**Gallus gallus CTSH, Uncharacterized protein**

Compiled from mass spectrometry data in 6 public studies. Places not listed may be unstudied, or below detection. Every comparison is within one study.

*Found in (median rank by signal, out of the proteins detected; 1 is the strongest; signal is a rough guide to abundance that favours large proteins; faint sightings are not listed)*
- liver; no. 1400 of 5300 (1 study)
- bursa of Fabricius (Gallus gallus with Reticuloendotheliosis virus); no. 2000 of 5600 (1 study)
- midbrain; no. 2300 of 5800 (1 study)
- brain; no. 3000 of 6300 (1 study)
- chondrogenic micromass culture; no. 3900 of 5900 (1 study)

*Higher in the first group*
- day 15 vs day 1 of chondrogenic culture — chondrogenic micromass cultures from chicken embryonic limb bud chondroprogenitor cells — 3.1x (n=3)
- day 6 vs day 1 of chondrogenic culture — chondrogenic micromass cultures from chicken embryonic limb bud chondroprogenitor cells — 2.7x (n=3)

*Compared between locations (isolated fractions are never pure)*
- migrasomes (trypsin) vs cell body — Gallus gallus embryo cells — 2.1x higher (n=2)